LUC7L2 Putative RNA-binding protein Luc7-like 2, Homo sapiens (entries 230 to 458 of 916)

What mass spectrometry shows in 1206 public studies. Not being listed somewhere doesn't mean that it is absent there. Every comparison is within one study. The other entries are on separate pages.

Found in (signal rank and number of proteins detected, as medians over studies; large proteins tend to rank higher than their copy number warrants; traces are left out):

- iPSC-derived neurons [#990 of 6900 (5 studies, 690 to 1700)]
- NCI-H1975 cells [#880 of 5500 (2 studies, 610 to 1200)]
- diffuse intrinsic pontine glioma cells [#610 of 2600 (1 study)]
- hCMEC/D3 cells [#890 of 5500 (2 studies, 880 to 900)]
- MDA-MB-231 cells [#790 of 4300 (36 studies, middle half 450 to 1000)]
- MCF7 cells [#780 of 4200 (32 studies, middle half 610 to 960)]
- lentoid bodies [#1100 of 8700 (1 study)]
- frontal lobe [#660 of 3000 (1 study)]
- SK-MEL-239 cells [#840 of 4700 (1 study)]
- pluripotent stem cells [#920 of 5600 (1 study)]
- iPSC-derived astrocytes [#1000 of 6900 (3 studies, 740 to 1400)]
- MDA-MB-468 cells [#960 of 6200 (4 studies, 870 to 1800)]
- mammary epithelial and breast cancer cell lines [#800 of 4300 (1 study)]
- H1944 cells [#640 of 2700 (1 study)]
- PNT1A cells [#900 of 5300 (1 study)]
- CD4+ CAR-T cells [#880 of 5100 (1 study)]
- PC-3 and PC-3M cells [#640 of 2600 (1 study)]
- SCC-25 cells [#710 of 3300 (1 study)]
- CD8+ CAR-T cells [#990 of 6400 (1 study)]
- PANC-1 and stellate cell co-culture [#580 of 2200 (1 study)]
- DLD-1 cells [#770 of 3800 (9 studies, middle half 560 to 890)]
- UPMD2 cells [#700 of 3200 (1 study)]
- ovarian carcinoma [#830 of 4400 (1 study)]
- pericytes (Homo sapiens with Severe acute respiratory syndrome coronavirus 2) [#1000 of 6500 (1 study)]
- NCI-H660 cells [#1200 of 9500 (1 study)]
- intrahepatic cholangiocarcinoma cell lines [#650 of 2700 (1 study)]
- Hs 766T cells [#660 of 2700 (1 study)]
- Huh7 cells [#1100 of 7000 (12 studies, middle half 780 to 1200)]
- esophagus [#960 of 5800 (3 studies, 740 to 1300)]
- SiHa cells (Homo sapiens with Human papillomavirus type 16) [#790 of 3900 (1 study)]
- MelJuSo cells [#900 of 5000 (2 studies, 760 to 1000)]
- NB1 cells [#1200 of 8300 (2 studies, 910 to 1400)]
- colorectal tumor [#910 of 5100 (4 studies, 880 to 1100)]
- SUM159PT cells [#950 of 5600 (6 studies, 460 to 2400)]
- LM3 cells [#930 of 5300 (1 study)]
- pelvis [#950 of 5400 (1 study)]
- BT-474 cells [#980 of 5800 (4 studies, 890 to 1600)]
- SK-MEL-28 cells [#1100 of 7000 (2 studies, 1000 to 1100)]
- HPDE cells [#650 of 2500 (1 study)]
- iPSC-derived cortical neurons [#960 of 5500 (2 studies, 620 to 1300)]
- NCI-H1568 cells [#1100 of 7200 (1 study)]
- BxPC-3 cells [#630 of 2400 (1 study)]
- CD8+ T cell clones [#690 of 2800 (1 study)]
- bladder cancer cell lines [#910 of 4900 (1 study)]
- cancer cell lines [#1100 of 6900 (2 studies, 150 to 2000)]
- PL45 cells [#650 of 2500 (1 study)]
- C1R cells [#620 of 2200 (1 study)]
- THP-1 macrophages [#900 of 4800 (9 studies, middle half 660 to 1000)]
- HaCaT cells [#660 of 2500 (9 studies, middle half 560 to 930)]
- HPAC cells [#860 of 4300 (2 studies, 830 to 890)]
- fibroblasts (Homo sapiens with human cytomegalovirus) [#1100 of 6600 (1 study)]
- THP-1 cells [#900 of 4600 (14 studies, middle half 630 to 1300)]
- metastatic pancreatic ductal adenocarcinoma tumor [#1100 of 7000 (1 study)]
- RPTEC/TERT1 cells [#680 of 2700 (1 study)]
- microglia [#1100 of 7200 (1 study)]
- skull bone marrow [#880 of 4300 (1 study)]
- A375R cells [#1000 of 5600 (1 study)]
- brain endothelial cells [#1200 of 8500 (1 study)]
- renal proximal tubular epithelial cells [#1200 of 7500 (1 study)]
- EA.hy926 cells [#1200 of 7900 (2 studies, 1100 to 1300)]
- HUVEC [#1100 of 6300 (6 studies, 620 to 2500)]
- prostate cancer organoids [#1100 of 7100 (1 study)]
- brainstem organoids [#740 of 3000 (1 study)]
- endothelial colony forming cells [#1200 of 8300 (1 study)]
- Flp-In T-REx 293 cells [#1200 of 8300 (1 study)]
- renal proximal tubular epithelial cells (Homo sapiens with BK polyomavirus) [#1200 of 7500 (1 study)]
- T24 cells [#900 of 4400 (4 studies, 230 to 1400)]
- Calu-3 cells (Homo sapiens with Severe acute respiratory syndrome coronavirus 2) [#1200 of 7400 (4 studies, 640 to 1900)]
- 2102Ep cells [#770 of 3200 (1 study)]
- pericytes (Homo sapiens with Human immunodeficiency virus 1 with Severe acute respiratory syndrome coronavirus 2) [#1100 of 6500 (1 study)]
- HMC3 cells [#1200 of 8100 (2 studies, 860 to 1600)]
- Huh1 cells [#1000 of 5900 (2 studies, 1000 to 1100)]
- Panc-1 cells [#1100 of 5900 (7 studies, 530 to 1300)]
- neutrophils [#880 of 4100 (2 studies, 860 to 910)]
- BT-549 cells [#1100 of 5900 (4 studies, 730 to 1500)]
- aortic endothelial cells [#1300 of 8600 (1 study)]
- BT40 cells [#950 of 4600 (1 study)]
- CD4+CCR6+ T cells [#980 of 5000 (1 study)]
- MRC-5 cells (Homo sapiens with Simian adenovirus Y25 with Severe acute respiratory syndrome coronavirus 2) [#1100 of 5900 (1 study)]
- SK-MEL-2 cells [#1100 of 6600 (1 study)]
- LN-229 cells [#750 of 2900 (1 study)]
- kidney endothelial cells [#1300 of 8500 (1 study)]
- N/TERT keratinocytes [#970 of 4700 (1 study)]
- OMM2.5 cells [#820 of 3400 (1 study)]
- AsPC-1 cells [#900 of 4000 (3 studies, 620 to 960)]
- choroid plexus organoids [#1100 of 6300 (1 study)]
- Huh7 cells (Homo sapiens with Severe acute respiratory syndrome coronavirus 2) [#1100 of 5900 (2 studies, 810 to 1400)]
- MIA PaCa-2 cells [#1000 of 5200 (9 studies, middle half 710 to 1200)]
- HCCLM3 cells [#1100 of 5800 (1 study)]
- JJN-3 cells [#1300 of 8400 (1 study)]
- MDA-MB-415 cells [#930 of 4000 (1 study)]
- BLM cells [#1300 of 7700 (1 study)]
- astrocytes (Homo sapiens with Human immunodeficiency virus 1 with Severe acute respiratory syndrome coronavirus 2) [#1100 of 5600 (1 study)]
- NCI-H929 cells [#1300 of 8500 (1 study)]
- SK-MEL-147 cells [#1300 of 8000 (1 study)]
- vertebra [#1100 of 5700 (1 study)]
- SW1463 cells [#1400 of 8600 (1 study)]
- bronchial epithelial cells (Homo sapiens with Severe acute respiratory syndrome-related coronavirus) [#1100 of 5400 (1 study)]
- Calu-3 cells [#1300 of 7400 (2 studies, 1200 to 1400)]
- CD3+ T cells [#820 of 3100 (1 study)]
- RPE1 cells [#820 of 3000 (3 studies, 720 to 1100)]
- KGN cells [#950 of 4100 (3 studies, 650 to 1100)]
- SW1990 cells [#1200 of 7000 (1 study)]
- induced pluripotent stem cells [#1200 of 6700 (16 studies, middle half 940 to 1700)]
- lung endothelial cells [#1400 of 8500 (1 study)]
- kidney organoids [#930 of 3800 (2 studies, 850 to 1000)]
- HD-MB03 cells [#980 of 4300 (2 studies, 740 to 1200)]
- PC-3 cells [#1200 of 6000 (8 studies, middle half 910 to 1500)]
- liver spheroids [#1200 of 5900 (1 study)]
- exocrine pancreas parenchyma [#750 of 2500 (1 study)]
- honeycomb cyst airway [#900 of 3500 (1 study)]
- C-28/I2 cells [#940 of 3800 (1 study)]
- cerebral organoids [#1200 of 5700 (8 studies, middle half 900 to 1300)]
- embryo [#530 of 1200 (1 study)]
- cardiac endothelial cells [#1400 of 8400 (1 study)]
- Caco-2 cells [#1100 of 4900 (6 studies, 600 to 2200)]
- TT cells [#1400 of 8100 (1 study)]
- bronchial epithelial cells (Homo sapiens with Severe acute respiratory syndrome coronavirus 2) [#1100 of 5400 (1 study)]
- liver metastasis [#1300 of 7000 (1 study)]
- NCI-H838 cells [#860 of 3100 (1 study)]
- dermal lymphatic endothelial cells [#1000 of 4600 (1 study)]
- BT-20 cells [#1200 of 6000 (2 studies, 880 to 1500)]
- stem cell-derived cerebral organoids [#1200 of 5600 (1 study)]
- articular chondrocytes [#1300 of 7200 (1 study)]
- LX-2 cells [#1300 of 7300 (2 studies, 910 to 1700)]
- MOLM-13 cells [#960 of 3800 (3 studies, 410 to 1900)]
- patient-derived tumoroids [#1300 of 6600 (1 study)]
- GSC456 glioblastoma stem cells [#1300 of 7000 (1 study)]
- OECM-1 cells [#1300 of 6700 (1 study)]
- lymphoblastoid cells [#940 of 3600 (2 studies, 930 to 940)]
- ARPE-19 cells [#1300 of 6600 (2 studies, 750 to 1800)]
- pancreatic tumor [#1400 of 7600 (3 studies, 1200 to 4300)]
- blood outgrowth endothelial cells [#1400 of 8300 (1 study)]
- liver endothelial cells [#1400 of 8400 (1 study)]
- OCI-AML3 cells [#1000 of 4100 (1 study)]
- PSN1 cells [#1500 of 8900 (1 study)]
- CFPAC-1 cells [#750 of 2300 (1 study)]
- luminal progenitor cells [#1200 of 5800 (1 study)]
- astrocytes (Homo sapiens with Severe acute respiratory syndrome coronavirus 2) [#1200 of 5600 (1 study)]
- prostate [#810 of 2500 (1 study)]
- coronary artery endothelial cells [#1100 of 4700 (3 studies, 910 to 1400)]
- iPSC-derived cardiomyocyte differentiation culture [#1100 of 4400 (1 study)]
- SK-HEP-1 cells [#980 of 3600 (1 study)]
- BJ-5ta cells [#1300 of 6400 (1 study)]
- RD cells [#1400 of 7700 (2 studies, 740 to 2100)]
- Hep3B2.1-7 cells [#1300 of 6600 (1 study)]
- SK-BR-3 cells [#1200 of 5600 (3 studies, 700 to 1800)]
- RMG-1 cells [#820 of 2500 (1 study)]
- SK-OV-3 cells [#960 of 3400 (6 studies, 340 to 2400)]
- hTERT RPE-1 cells [#1500 of 7800 (2 studies, 950 to 2000)]
- T-REx-293 cells [#1400 of 7100 (2 studies, 840 to 1900)]
- thyroid gland [#1100 of 4100 (2 studies, 980 to 1100)]
- iPSC-derived midbrain dopaminergic neurons [#1400 of 6800 (2 studies, 820 to 1900)]
- small airway [#850 of 2600 (1 study)]
- HepG2 cells [#1300 of 5800 (19 studies, middle half 950 to 1600)]
- valve interstitial cells [#1400 of 7600 (1 study)]
- keratinocytes [#1100 of 4200 (4 studies, 440 to 1600)]
- HCT-15 cells [#1300 of 5900 (2 studies, 1100 to 1500)]
- DAOY cells [#1300 of 5900 (2 studies, 1200 to 1400)]
- UPMM3 cells [#960 of 3200 (1 study)]
- umbilical vein endothelial cells [#1100 of 4100 (6 studies, 810 to 2400)]
- SF188 cells [#890 of 2800 (1 study)]
- A549-hACE2 cells (Homo sapiens with Severe acute respiratory syndrome coronavirus 2) [#1400 of 6700 (1 study)]
- induced hepatocytes [#1300 of 5900 (1 study)]
- brain organoids (Homo sapiens with Oropouche virus) [#1200 of 5200 (1 study)]
- pancreatic cancer cells [#1300 of 5900 (2 studies, 940 to 1700)]
- craniopharyngioma [#1000 of 3600 (1 study)]
- dermal microvascular endothelial cells [#1400 of 6700 (2 studies, 1200 to 1600)]
- bronchial epithelial cells [#1200 of 4600 (2 studies, 980 to 1300)]
- alveolar type 2 epithelial cells [#870 of 2600 (1 study)]
- myoblasts (Homo sapiens with Zika virus) [#980 of 3300 (1 study)]
- dermal fibroblasts [#1300 of 5700 (8 studies, middle half 890 to 1800)]
- skin organoid epidermis [#1400 of 7100 (1 study)]
- cortical organoids [#1100 of 4100 (4 studies, 570 to 1600)]
- ascending colon [#820 of 2300 (1 study)]
- conventional CD4+ T cells [#940 of 3000 (1 study)]
- WPMY-1 cells [#950 of 3100 (1 study)]
- gingival fibroblasts (Homo sapiens with Human alphaherpesvirus 1) [#1200 of 5200 (1 study)]
- embryonic stem cells [#1500 of 7100 (6 studies, 1000 to 1800)]
- melanoma [#1500 of 7300 (3 studies, 1200 to 1600)]
- podocytes [#890 of 2700 (2 studies, 720 to 1100)]
- NCI-H2030 cells [#1300 of 5600 (2 studies, 1100 to 1500)]
- regulatory T cells [#970 of 3100 (1 study)]
- dental pulp stem cells [#1200 of 4400 (1 study)]
- stem cell-derived cardiomyocyte aggregates [#1100 of 4000 (1 study)]
- MRC-5 cells [#1200 of 4700 (2 studies, 1100 to 1300)]
- iPSC-derived cardioids [#1200 of 4600 (1 study)]
- KURAMOCHI cells [#1300 of 5100 (1 study)]
- sonicate fluid [#930 of 2700 (1 study)]
- OKF6/TERT1 cells [#1100 of 4100 (1 study)]
- A549-hACE2 cells [#1500 of 6700 (1 study)]
- LNCaP cells [#1300 of 5000 (6 studies, 520 to 1500)]
- SNU-C5 cells (Homo sapiens with Escherichia coli) [#1700 of 9100 (1 study)]
- iPSC-derived macrophages [#1300 of 5300 (3 studies, 1000 to 2100)]
- induced neurons [#1400 of 5900 (5 studies, 320 to 1700)]
- THP-1 cells (Homo sapiens with Mycobacterium marinum) [#1000 of 3100 (1 study)]
- WI-38 cells [#920 of 2500 (1 study)]
- Huh7 cells (Homo sapiens with MERS coronavirus) [#1500 of 6900 (1 study)]
- SeAx cells [#1100 of 3500 (1 study)]
- meibomian gland carcinoma cells [#1100 of 3800 (1 study)]
- brain microvascular endothelial cells [#1300 of 5100 (4 studies, 1100 to 1800)]
- tumor pericytes [#1400 of 5600 (1 study)]
- pancreas [#1300 of 5400 (4 studies, 600 to 1900)]
- MCF10A cells [#1200 of 4500 (10 studies, middle half 740 to 1700)]
- glomerulus [#790 of 1900 (1 study)]
- LGG275 astrocytoma cells [#1300 of 5300 (1 study)]
- midbrain organoids [#1200 of 4400 (2 studies, 1100 to 1400)]
- pancreatic stroma [#830 of 2000 (1 study)]
- mesenchymal stem cells [#1300 of 4800 (4 studies, 840 to 2800)]
- head and neck squamous cell carcinoma tumor [#1800 of 9200 (1 study)]
- HFFF2 cells (Homo sapiens with Human betaherpesvirus 5) [#1600 of 6800 (1 study)]
- Hs 578T cells [#1400 of 5600 (2 studies, 860 to 2000)]
- SNU-423 cells [#1500 of 6600 (1 study)]
- lymph node perfusate [#730 of 1500 (1 study)]
- MCF7 and T47D cells [#1600 of 7400 (1 study)]
- olfactory mucosa [#1100 of 3300 (1 study)]
- IGROV1 cells [#1400 of 5200 (1 study)]
- SNU-C5 cells [#1700 of 8000 (1 study)]
- pericytes [#1500 of 6500 (1 study)]
- RT-112 cells [#970 of 2600 (2 studies, 900 to 1000)]
- cardiac microtissue [#1100 of 3300 (1 study)]
- neuroblastoma cells [#760 of 1600 (1 study)]
- OVSAHO cells [#1400 of 5000 (1 study)]
- pleura [#1400 of 5500 (1 study)]
- monocytes [#1000 of 2800 (3 studies, 860 to 1800)]
- lung tumor [#1300 of 4700 (5 studies, 1100 to 3300)]
- U2OS cells [#1400 of 4800 (16 studies, middle half 1000 to 1500)]
- outer annulus fibrosus [#760 of 1500 (1 study)]
- SU.86.86 cells [#1700 of 7900 (1 study)]